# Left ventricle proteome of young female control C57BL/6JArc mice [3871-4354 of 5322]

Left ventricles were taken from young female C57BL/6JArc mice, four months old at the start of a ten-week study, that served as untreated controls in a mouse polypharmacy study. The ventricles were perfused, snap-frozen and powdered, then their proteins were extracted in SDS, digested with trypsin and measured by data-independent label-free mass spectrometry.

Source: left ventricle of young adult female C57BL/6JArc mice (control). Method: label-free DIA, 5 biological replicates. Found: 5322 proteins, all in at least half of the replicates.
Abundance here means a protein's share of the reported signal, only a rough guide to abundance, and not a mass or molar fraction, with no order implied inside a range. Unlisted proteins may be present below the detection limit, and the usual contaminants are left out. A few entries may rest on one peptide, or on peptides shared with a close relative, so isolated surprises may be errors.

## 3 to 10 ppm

Aasdhppt
Abca9
Abcc3
Abr
Accs
Acsl4
Adissp
Ago1
Aida
Akap13
Akr1c13
Aktip
Amfr
Anapc7
Angptl2
Ankrd13a
Ankrd17
Ano6
Aox1
Arfgap1
Arhgap12
Arhgap5
Arhgef10l
Arhgef15
Arhgef17
Armc8
Art4
Atg10
Atg5
Atp6v0c
Atp6v1h
Atp9a
Auts2
B4gat1
Bad
Bbx
Bcas3
Bcl2l1
Bcl7c
Bet1
Bloc1s4
Borcs5
Bsdc1
C4bpa
Ca8
Cbl
Cbx5
Ccdc134
Ccdc167
Ccdc9b
Ccz1
Cd2ap
Cd68
Cdc16
Cdc23
Cdc37l1
Cdc42bpa
Cdk2
Cdnf
Cers4
Chid1
Ciao2b
Clec14a
Cmc1
Cmtm4
Cmtr1
Cnot3
Cnot4
Coa8
Cog7
Commd9
Cops7b
Cox4i2
Cpe
Cpm
Cpsf1
Cpsf7
Creb1
Creld1
Crnkl1
Csdc2
Csnk1g3
Cstf3
Ctnnbl1
Ctss
Cuedc1
Cyp20a1
Ddc
Ddx18
Ddx28
Ddx39a
Ddx42
Ddx50
Degs1
Dennd4b
Dera
Dis3
Dis3l2
Dmac2
Dnaaf5
Dnajb1
Dnajb12
Dnajc15
Dph2
Dpyd
Dtd2
Dtx3l
Dyrk1a
Ebag9
Ehd3
Eln
Elp1
Eml4
Engase
Entpd5
Ephb4
Epn2
Ergic3
Exoc1
Exoc3
Exoc5
Exoc7
Exosc3
Exosc6
Exosc7
Exosc9
F12
Fads3
Fam177a1
Fam185a
Fam20b
Fbln1
Fbln2
Fbxw5
Fcsk
Fhip1a
Fhip1b
Fhod1
Fip1l1
Fkbp15
Focad
Fry
Galnt2
Ganc
Gata4
Gatad2b
Gba1
Gbp3
Gde1
Ggps1
Ghdc
Gigyf1
Git2
Glipr2
Gmds
Gnb4
Gns
Golga2
Golga5
Gosr1
Gpc4
Gpx7
Gpx8
Grk2
Grwd1
Gsdmd
Gtpbp3
Hbb-bh1
Hdac10
Hdac6
Hectd3
Hemk2
Hgfac
Higd1a
Hikeshi
Hip1r
Hook1
Hpdl
Hsd17b7
Hspa14
Htatsf1
Ifit3
Igfals
Ighv3-6
Ik
Immp1l
Impact
Inpp4b
Inpp5f
Inpp5j
Ipo4
Ipo9
Irak1
Irf2bpl
Irf3
Itfg1
Jcad
Jmjd7
Kcnj8
Kct2
Kif2a
Klc4
Kptn
Krt19
Krtcap2
Lgals3bp
Lifr
Lipa
Lmtk2
Lonp2
Lpgat1
Lrrc14b
Lrrc40
Lsmem1
Lyar
Mad2l1bp
Mapk8ip3
Mark3
Masp2
Mbl1
Mblac2
Mboat7
Mcfd2
Mcl1
Meak7
Mfap5
Mfsd10
Mia2
Mindy2
Mios
Mknk1
Mmgt1
Mndal
Mocs1
Mov10
Mrpl51
Mt1
Mtfmt
Mtfr1
Mtrfr
Mvb12b
Myef2
Myo6
Naa20
Naa30
Nedd1
Nek3
Nfia
Nfkb1
Nherf1
Niban1
Nkiras2
Nmnat1
Npc1
Npr2
Nr3c1
Nrf1
Nt5e
Ntmt1
Nufip2
Nup107
Nup43
Nup85
Nup88
Osbp2
Osbpl3
Otulin
Ig kappa chain V-III region PC 2880/PC 1229 (P01654)
Ig kappa chain V-III region PC 3741/TEPC 111 (P01660)
Ig heavy chain V region 93G7 (P01746)
Ig lambda-1 chain C region (P01843)
Pank1
Pard3
Parp12
Parp3
Parp4
Parp9
Pcbp4
Pcm1
Pde1c
Pet117
Pfdn6
Pgm2l1
Pgpep1
Pik3c3
Pik3ca
Pip4k2a
Pitpnc1
Pitpnm2
Pkia
Plbd2
Plcd3
Plekha1
Plgrkt
Plpp1
Pltp
Pnn
Poglut2
Polr2d
Polr2e
Polr2h
Pomgnt2
Postn
Ppih
Ppp1r13b
Ppp1r14a
Ppp1r37
Ppp4r2
Prelid2
Prkca
Prmt7
Prorp
Prpf3
Prpf4
Prpsap2
Psmg2
Psph
Ptcd1
Ptp4a1
Ptpn12
Ptpn9
Ptpra
Pum1
Pus1
Pycr2
Qtrt2
Rab2b
Rab3gap1
Rab8a
Rabgap1l
Rad21
Raf1
Ralgapa2
Ranbp3
Rangrf
Rap2a
Raver1
Rbm12
Rbm17
Rbm25
Rbms2
Rcan1
Rdh11
Reep6
Retn
Retsat
Rimoc1
Riok3
Rit1
Rnaseh2a
Rnaset2a/Rnaset2b
Rnf126
Rnf20
Rnmt
Robo4
Rpap3
Rpia
Rpusd4
Rrm1
Rrm2b
Rrp8
Rtf1
Ryr3
S100a11
S100a8
S1pr1
Scamp2
Scn5a
Scyl2
Sec62
Sel1l
Septin10
Septin6
Serac1
Serf2
Serpina1e
Serpina3f
Serpinf1
Sh2b1
She
Skic2
Slc22a3
Slc25a1
Slc25a25
Slc25a32
Slc35a2
Slc9a1
Smad4
Smarca4
Smchd1
Smco1
Smug1
Smyd5
Snap29
Snrk
Snx15
Sparc
Sphk2
Srp19
Srxn1
St3gal5
Stard10
Stau2
Stim1
Stk10
Stk3
Sts
Styxl2
Syap1
Syn2
Syt1
Tanc1
Taok1
Tap2
Tarbp2
Tbc1d10b
Tbc1d22a
Tbc1d24
Tbl2
Tfb2m
Tfip11
Thoc6
Tmbim6
Tmcc1
Tmcc3
Tmem115
Tmem141
Tmem192
Tmem63a
Top1mt
Top3b
Tor1aip2
Tp53bp1
Tpmt
Trim32
Triobp
Trip12
Trmt1
Trmt5
Trub2
Tsnax
Ttc27
Tti2
Ttk
Tubb1
Tubb2b
Tubb3
Tubb4a
Tubgcp2
Txndc9
Txnl4a
Txnrd3
U2surp
Uba5
Ubr2
Ubxn4
Uck1
Ufsp1
Upp1
Urm1
Usp2
Usp28
Vac14
Vamp7
Vcpip1
Vma22
Vps33a
Vps37b
Vps52
Washc5
Wbp11
Wdr26
Wdr5
Wipf1
Wls
Xrn2
Yif1a
Zc3h15
Zdhhc5
Zfand6
Zfr
Znf22
Znf428
Zranb2